**SGTB (TPR_REGION domain-containing protein), Gallus gallus**

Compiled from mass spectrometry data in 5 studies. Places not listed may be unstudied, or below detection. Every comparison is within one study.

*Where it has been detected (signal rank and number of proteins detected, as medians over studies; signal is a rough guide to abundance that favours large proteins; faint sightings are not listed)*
- embryonic fibroblasts; #1400 of 2300 (1 study)
- brain; #3000 of 6300 (1 study)
- DT40 cells; #3300 of 6100 (1 study)
- bursa of Fabricius (Gallus gallus with Reticuloendotheliosis virus); #3500 of 5600 (1 study)

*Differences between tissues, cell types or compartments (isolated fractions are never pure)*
- Gallus gallus embryo cells; migrasomes (collagen) vs cell body: 2.1× higher (n=3)
- Gallus gallus embryo cells; migrasomes (trypsin) vs cell body: 1.8× higher (n=2)